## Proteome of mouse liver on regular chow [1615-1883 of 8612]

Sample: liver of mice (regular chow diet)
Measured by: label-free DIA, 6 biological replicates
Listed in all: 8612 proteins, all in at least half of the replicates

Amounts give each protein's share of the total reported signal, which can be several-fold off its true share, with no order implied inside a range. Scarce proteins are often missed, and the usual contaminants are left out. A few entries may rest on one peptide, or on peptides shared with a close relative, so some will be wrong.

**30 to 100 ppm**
Abcb4 (Phosphatidylcholine translocator ABCB4) [P21440]
Abracl (Costars family protein ABRACL) [Q4KML4]
Acacb (Acetyl-CoA carboxylase 2) [E9Q4Z2]
Acot7 (Cytosolic acyl coenzyme A thioester hydrolase) [Q91V12]
Acp6 (Lysophosphatidic acid phosphatase type 6) [Q8BP40]
Acsl4 (Long-chain-fatty-acid--CoA ligase 4) [Q9QUJ7]
Afdn (Afadin) [Q9QZQ1]
Afmid (Kynurenine formamidase) [Q8K4H1]
Agt (Angiotensinogen) [P11859]
Ahcyl1 (S-adenosylhomocysteine hydrolase-like protein 1) [Q80SW1]
Akap1 (A-kinase anchor protein 1, mitochondrial) [O08715]
Akr1e2 (1,5-anhydro-D-fructose reductase) [Q9DCT1]
Alcam (CD166 antigen) [Q61490]
Aldoc (Fructose-bisphosphate aldolase C) [P05063]
Alg5 (Dolichyl-phosphate beta-glucosyltransferase) [Q9DB25]
Ambp (Protein AMBP) [Q07456]
Ap2s1 (AP-2 complex subunit sigma) [P62743]
Ap3b1 (AP-3 complex subunit beta-1) [Q9Z1T1]
Api5 (Apoptosis inhibitor 5) [O35841]
Apip (Methylthioribulose-1-phosphate dehydratase) [Q9WVQ5]
Aprt (Adenine phosphoribosyltransferase) [P08030]
Aqp1 (Aquaporin-1) [Q02013]
Aqp9 (Aquaporin-9) [Q9JJJ3]
Arf4 (ADP-ribosylation factor 4) [P61750]
Arl6ip5 (PRA1 family protein 3) [Q8R5J9]
Arpc1a (Actin-related protein 2/3 complex subunit 1A) [Q9R0Q6]
Atl2 (Atlastin-2) [Q6PA06]
Atp13a1 (Endoplasmic reticulum transmembrane helix translocase) [Q9EPE9]
Atp6v1h (V-type proton ATPase subunit H) [Q8BVE3]
Atp7b (Copper-transporting ATPase 2) [Q64446]
Banf1 (Barrier-to-autointegration factor) [O54962]
Bri3bp (BRI3-binding protein) [Q8BXV2]
Btd (Biotinidase) [Q8CIF4]
Btf3 (Transcription factor BTF3) [Q64152]
Bub3 (Mitotic checkpoint protein BUB3) [Q9WVA3]
C2cd2 (C2 domain-containing protein 2) [E9Q3C1]
Cab39 (Calcium-binding protein 39) [Q06138]
Capns1 (Calpain small subunit 1) [O88456]
Cd1d1 (Antigen-presenting glycoprotein CD1d1) [P11609]
Cdk5rap3 (CDK5 regulatory subunit-associated protein 3) [Q99LM2]
Chchd4 (Mitochondrial intermembrane space import and assembly protein 40) [Q8VEA4]
Clec4f (C-type lectin domain family 4 member F) [P70194]
Clint1 (Clathrin interactor 1) [Q99KN9]
Clu (Clusterin) [Q06890]
Cobll1 (Cordon-bleu protein-like 1) [Q3UMF0]
Col14a1 (Collagen alpha-1(XIV) chain) [Q80X19]
Col4a1 (Collagen alpha-1(IV) chain) [P02463]
Col4a2 (Collagen alpha-2(IV) chain) [P08122]
Cops6 (COP9 signalosome complex subunit 6) [O88545]
Coro1c (Coronin-1C) [Q9WUM4]
Cotl1 (Coactosin-like protein) [Q9CQI6]
Creld1 (Protein disulfide isomerase Creld1) [Q91XD7]
Ctnna2 (Catenin alpha-2) [Q61301]
Ctnnb1 (Catenin beta-1) [Q02248]
Cul1 (Cullin-1) [Q9WTX6]
Cul2 (Cullin-2) [Q9D4H8]
Cxadr (Coxsackievirus and adenovirus receptor homolog) [P97792]
Dbnl (Drebrin-like protein) [Q62418]
Dcakd (Dephospho-CoA kinase domain-containing protein) [Q8BHC4]
Ddrgk1 (DDRGK domain-containing protein 1) [Q80WW9]
Ddx21 (Nucleolar RNA helicase 2) [Q9JIK5]
Deptor (DEP domain-containing mTOR-interacting protein) [Q570Y9]
Des (Desmin) [P31001]
Dhrs7 (Dehydrogenase/reductase SDR family member 7) [Q9CXR1]
Dhtkd1 (2-oxoadipate dehydrogenase complex component E1) [A2ATU0]
Diablo (Diablo IAP-binding mitochondrial protein) [Q9JIQ3]
Dkc1 (H/ACA ribonucleoprotein complex subunit DKC1) [Q9ESX5]
Dlg1 (Disks large homolog 1) [Q811D0]
Dnajb4 (DnaJ homolog subfamily B member 4) [Q9D832]
Ecm1 (Extracellular matrix protein 1) [Q61508]
Ecsit (Evolutionarily conserved signaling intermediate in Toll pathway, mitochondrial) [Q9QZH6]
Eea1 (Early endosome antigen 1) [Q8BL66]
Eefsec (Selenocysteine-specific elongation factor) [Q9JHW4]
Efhd2 (EF-hand domain-containing protein D2) [Q9D8Y0]
Eif1a (Eukaryotic translation initiation factor 1A) [Q60872]
Eif2a (Eukaryotic translation initiation factor 2A) [Q8BJW6]
Eif4g2 (Eukaryotic translation initiation factor 4 gamma 2) [Q62448]
Emc2 (ER membrane protein complex subunit 2) [Q9CRD2]
Emc7 (Endoplasmic reticulum membrane protein complex subunit 7) [Q9EP72]
Ergic3 (Endoplasmic reticulum-Golgi intermediate compartment protein 3) [Q9CQE7]
Erlin2 (Erlin-2) [Q8BFZ9]
Etnppl (Ethanolamine-phosphate phospho-lyase) [Q8BWU8]
Eva1a (Protein eva-1 homolog A) [Q91WM6]
F11r (Junctional adhesion molecule A) [O88792]
Fads6 (Fatty acid desaturase 6) [Q80UG1]
Fahd1 (Oxaloacetate tautomerase FAHD1, mitochondrial) [Q8R0F8]
Fam98a (Protein FAM98A) [Q3TJZ6]
Farp1 (FERM, ARHGEF and pleckstrin domain-containing protein 1) [F8VPU2]
Fetub (Fetuin-B) [Q9QXC1]
Flna (Filamin-A) [Q8BTM8]
Fn3krp (Ketosamine-3-kinase) [Q8K274]
Fndc3a (Fibronectin type-III domain-containing protein 3A) [Q8BX90]
Fxn (Frataxin, mitochondrial) [O35943]
Gart (Trifunctional purine biosynthetic protein adenosine-3) [Q64737]
Gfer (FAD-linked sulfhydryl oxidase ALR) [P56213]
Gfus (GDP-L-fucose synthase) [P23591]
Glb1 (Beta-galactosidase) [P23780]
Gmppa (Mannose-1-phosphate guanylyltransferase regulatory subunit alpha) [Q922H4]
Gnb1 (Guanine nucleotide-binding protein G(I)/G(S)/G(T) subunit beta-1) [P62874]
Gpd1l (Glycerol-3-phosphate dehydrogenase 1-like protein) [Q3ULJ0]
Gps1 (COP9 signalosome complex subunit 1) [Q99LD4]
Gstm5 (Glutathione S-transferase Mu 5) [P48774]
H1-1 (Histone H1.1) [P43275]
Hdhd5 (Haloacid dehalogenase-like hydrolase domain-containing 5) [Q91WM2]
Hmbs (Porphobilinogen deaminase) [P22907]
Hnmt (Histamine N-methyltransferase) [Q91VF2]
Hras (GTPase HRas) [Q61411]
Htra2 (Serine protease HTRA2, mitochondrial) [Q9JIY5]
Igbp1 (Immunoglobulin-binding protein 1) [Q61249]
Igha (Immunoglobulin heavy constant alpha) [A0A0A6YXW6]
Impdh2 (Inosine-5'-monophosphate dehydrogenase 2) [P24547]
Ipo11 (Importin-11) [Q8K2V6]
Irf3 (Interferon regulatory factor 3) [P70671]
Itih1 (Inter-alpha-trypsin inhibitor heavy chain H1) [Q61702]
Kras (GTPase KRas) [P32883]
Lancl1 (Glutathione S-transferase LANCL1) [O89112]
Letmd1 (LETM1 domain-containing protein 1) [Q924L1]
Lims2 (LIM and senescent cell antigen-like-containing domain protein 2) [Q91XD2]
Lsm12 (Protein LSM12) [Q9D0R8]
Lsm3 (U6 snRNA-associated Sm-like protein LSm3) [P62311]
Lss (Lanosterol synthase) [Q8BLN5]
Lyn (Tyrosine-protein kinase Lyn) [P25911]
Macrod1 (ADP-ribose glycohydrolase MACROD1) [Q922B1]
Magoh/Magohb (Protein mago nashi homolog) [P61327]
Magt1 (Dolichyl-diphosphooligosaccharide--protein glycosyltransferase subunit MAGT1) [Q9CQY5]
Man2b1 (Lysosomal alpha-mannosidase) [O09159]
Mapk14 (Mitogen-activated protein kinase 14) [P47811]
Marcks (Myristoylated alanine-rich C-kinase substrate) [P26645]
Mcee (Methylmalonyl-CoA epimerase, mitochondrial) [Q9D1I5]
Mesd (LRP chaperone MESD) [Q9ERE7]
Mien1 (Migration and invasion enhancer 1) [Q9CQ86]
Mindy1 (Ubiquitin carboxyl-terminal hydrolase MINDY-1) [Q76LS9]
Mmaa (Methylmalonic aciduria type A homolog, mitochondrial) [Q8C7H1]
Mmab (Corrinoid adenosyltransferase MMAB) [Q9D273]
Mrc1 (Macrophage mannose receptor 1) [Q61830]
Mrpl22 (Large ribosomal subunit protein uL22m) [Q8BU88]
Mrpl34 (Large ribosomal subunit protein bL34m) [Q99N91]
Mrpl38 (Large ribosomal subunit protein mL38) [Q8K2M0]
Mrpl47 (Large ribosomal subunit protein uL29m) [Q8K2Y7]
Mrps10 (Small ribosomal subunit protein uS10m) [Q80ZK0]
Mrps23 (Small ribosomal subunit protein mS23) [Q8VE22]
Mrps27 (Small ribosomal subunit protein mS27) [Q8BK72]
Mrps34 (Small ribosomal subunit protein mS34) [Q9JIK9]
Mtch1 (Mitochondrial carrier homolog 1) [Q791T5]
Mthfsl (5-formyltetrahydrofolate cyclo-ligase) [L7N466]
Mtnd1 (NADH-ubiquinone oxidoreductase chain 1) [P03888]
Mybbp1a (Myb-binding protein 1A) [Q7TPV4]
Nap1l4 (Nucleosome assembly protein 1-like 4) [Q78ZA7]
Napg (Gamma-soluble NSF attachment protein) [Q9CWZ7]
Napsa (Napsin-A) [O09043]
Nck1 (SH2/SH3 adapter protein Nck1) [Q99M51]
Ndufaf2 (NADH dehydrogenase [ubiquinone] 1 alpha subcomplex assembly factor 2) [Q59J78]
Ndufs6 (NADH dehydrogenase [ubiquinone] iron-sulfur protein 6, mitochondrial) [P52503]
Nedd4 (E3 ubiquitin-protein ligase NEDD4) [P46935]
Nif3l1 (NIF3-like protein 1) [Q9EQ80]
Nln (Neurolysin, mitochondrial) [Q91YP2]
Nme3 (Nucleoside diphosphate kinase 3) [Q9WV85]
Nmral1 (NmrA-like family domain-containing protein 1) [Q8K2T1]
Nsf (Vesicle-fusing ATPase) [P46460]
Nsfl1c (NSFL1 cofactor p47) [Q9CZ44]
Nudt12 (NAD-capped RNA hydrolase NUDT12) [Q9DCN1]
Nudt19 (Acyl-coenzyme A diphosphatase NUDT19) [P11930]
Nudt21 (Cleavage and polyadenylation specificity factor subunit 5) [Q9CQF3]
Osbp (Oxysterol-binding protein 1) [Q3B7Z2]
Osbpl9 (Oxysterol-binding protein-related protein 9) [A2A8Z1]
Pacsin2 (Protein kinase C and casein kinase substrate in neurons protein 2) [Q9WVE8]
Pacsin3 (Protein kinase C and casein kinase II substrate protein 3) [Q99JB8]
Pafah1b1 (Platelet-activating factor acetylhydrolase IB subunit beta) [P63005]
Pals2 (Protein PALS2) [Q9JLB0]
Parp9 (Protein mono-ADP-ribosyltransferase PARP9) [Q8CAS9]
Pcdh1 (Protocadherin 1) [Q8CFX3]
Pdcd4 (Programmed cell death protein 4) [Q61823]
Pdcd5 (Programmed cell death protein 5) [P56812]
Pex16 (Peroxisomal membrane protein PEX16) [Q91XC9]
Pex5 (Peroxisomal targeting signal 1 receptor) [O09012]
Pfdn2 (Prefoldin subunit 2) [O70591]
Pgm3 (Phosphoacetylglucosamine mutase) [Q9CYR6]
Phkb (Phosphorylase b kinase regulatory subunit beta) [Q7TSH2]
Pir (Pirin) [Q9D711]
Pitpna (Phosphatidylinositol transfer protein alpha isoform) [P53810]
Pla2g15 (Lysosomal phospholipase A and acyltransferase) [Q8VEB4]
Plbd1 (Phospholipase B-like 1) [Q8VCI0]
Plbd2 (Putative phospholipase B-like 2) [Q3TCN2]
Pld3 (5'-3' exonuclease PLD3) [O35405]
Plin3 (Perilipin-3) [Q9DBG5]
Ppox (Protoporphyrinogen oxidase) [P51175]
Ppp1r7 (Protein phosphatase 1 regulatory subunit 7) [Q3UM45]
Ppp5c (Serine/threonine-protein phosphatase 5) [Q60676]
Ppt2 (Lysosomal thioesterase PPT2) [O35448]
Prkaa2 (5'-AMP-activated protein kinase catalytic subunit alpha-2) [Q8BRK8]
Prmt5 (Protein arginine N-methyltransferase 5) [Q8CIG8]
Prpf8 (Pre-mRNA-processing-splicing factor 8) [Q99PV0]
Prpsap1 (Phosphoribosyl pyrophosphate synthase-associated protein 1) [Q9D0M1]
Pym1 (Partner of Y14 and mago) [Q8CHP5]
Rabggtb (Geranylgeranyl transferase type-2 subunit beta) [P53612]
Rangap1 (Ran GTPase-activating protein 1) [P46061]
Rbm47 (RNA-binding protein 47) [Q91WT8]
Rbpms (RNA-binding protein with multiple splicing) [Q9WVB0]
Rbx1 (E3 ubiquitin-protein ligase RBX1) [P62878]
Rexo2 (Oligoribonuclease, mitochondrial) [Q9D8S4]
Rhot1 (Mitochondrial Rho GTPase 1) [Q8BG51]
Rmdn2 (Regulator of microtubule dynamics protein 2) [Q8BSE0]
Rpl19 (Large ribosomal subunit protein eL19) [P84099]
Rtn4 (Reticulon-4) [Q99P72]
Ruvbl2 (RuvB-like 2) [Q9WTM5]
S100a10 (Protein S100-A10) [P08207]
Sarnp (SAP domain-containing ribonucleoprotein) [Q9D1J3]
Scamp3 (Secretory carrier-associated membrane protein 3) [O35609]
Scfd1 (Sec1 family domain-containing protein 1) [Q8BRF7]
Sec23b (Protein transport protein Sec23B) [Q9D662]
Selenoo (Protein adenylyltransferase SelO, mitochondrial) [Q9DBC0]
Serping1 (Plasma protease C1 inhibitor) [P97290]
Sf1 (Splicing factor 1) [Q64213]
Sf3a1 (Splicing factor 3A subunit 1) [Q8K4Z5]
Sf3a2 (Splicing factor 3A subunit 2) [Q62203]
Sf3b2 (Splicing factor 3B subunit 2) [Q3UJB0]
Sgpl1 (Sphingosine-1-phosphate lyase 1) [Q8R0X7]
Sgta (Small glutamine-rich tetratricopeptide repeat-containing protein alpha) [Q8BJU0]
Slc25a4 (ADP/ATP translocase 1) [P48962]
Slc38a4 (Sodium-coupled neutral amino acid transporter 4) [Q8R1S9]
Smu1 (WD40 repeat-containing protein SMU1) [Q3UKJ7]
Snrnp200 (U5 small nuclear ribonucleoprotein 200 kDa helicase) [Q6P4T2]
Snrpa1 (U2 small nuclear ribonucleoprotein A') [P57784]
Snrpf (Small nuclear ribonucleoprotein F) [P62307]
Snx1 (Sorting nexin-1) [Q9WV80]
Snx27 (Sorting nexin-27) [Q3UHD6]
Sri (Sorcin) [Q6P069]
Srp19 (Signal recognition particle 19 kDa protein) [Q9D7A6]
Srp9 (Signal recognition particle 9 kDa protein) [P49962]
Srrt (Serrate RNA effector molecule homolog) [Q99MR6]
Srsf5 (Serine/arginine-rich splicing factor 5) [O35326]
Stom (Stomatin) [P54116]
Strap (Serine-threonine kinase receptor-associated protein) [Q9Z1Z2]
Stt3b (Dolichyl-diphosphooligosaccharide--protein glycosyltransferase subunit STT3B) [Q3TDQ1]
Sypl1 (Synaptophysin-like protein 1) [O09117]
Tagln (Transgelin) [P37804]
Tbcb (Tubulin-folding cofactor B) [Q9D1E6]
Tbcel (Tubulin-specific chaperone cofactor E-like protein) [Q8C5W3]
Tfam (Transcription factor A, mitochondrial) [P40630]
Tfg (TFG protein) [Q9Z1A1]
Tfr2 (Transferrin receptor protein 2) [Q9JKX3]
Timm9 (Mitochondrial import inner membrane translocase subunit Tim9) [Q9WV98]
Tm9sf2 (Transmembrane 9 superfamily member 2) [P58021]
Tmem109 (Voltage-gated monoatomic cation channel TMEM109) [Q3UBX0]
Tmem14c (Transmembrane protein 14C) [Q9CQN6]
Tmem160 (Transmembrane protein 160) [Q9D938]
Tmem214 (Transmembrane protein 214) [Q8BM55]
Tmem254 (Transmembrane protein 254) [P0DN89]
Tmx1 (Thioredoxin-related transmembrane protein 1) [Q8VBT0]
Tmx2 (Thioredoxin-related transmembrane protein 2) [Q9D710]
Tns1 (Tensin-1) [E9Q0S6]
Tpd52l2 (Tumor protein D54) [Q9CYZ2]
Tpm3-rs7 (Tropomyosin 3, related sequence 7) [D3Z2H9]
Trabd (TraB domain-containing protein) [Q99JY4]
Tram1 (Translocating chain-associated membrane protein 1) [Q91V04]
Trim28 (Transcription intermediary factor 1-beta) [Q62318]
Tubb6 (Tubulin beta-6 chain) [Q922F4]
Txndc15 (Thioredoxin domain-containing protein 15) [Q6P6J9]
Ube2g2 (Ubiquitin-conjugating enzyme E2 G2) [P60605]
Ubqln2 (Ubiquilin-2) [Q9QZM0]
Usp24 (Ubiquitin carboxyl-terminal hydrolase 24) [B1AY13]
Vat1 (Synaptic vesicle membrane protein VAT-1 homolog) [Q62465]
Vps25 (Vacuolar protein-sorting-associated protein 25) [Q9CQ80]
Vps29 (Vacuolar protein sorting-associated protein 29) [Q9QZ88]
Xpo7 (Exportin-7) [Q9EPK7]
Yap1 (Transcriptional coactivator YAP1) [P46938]
Ybx1 (Y-box-binding protein 1) [P62960]
Yme1l1 (ATP-dependent zinc metalloprotease YME1L1) [O88967]
Zbtb8os (Protein archease) [Q505B7]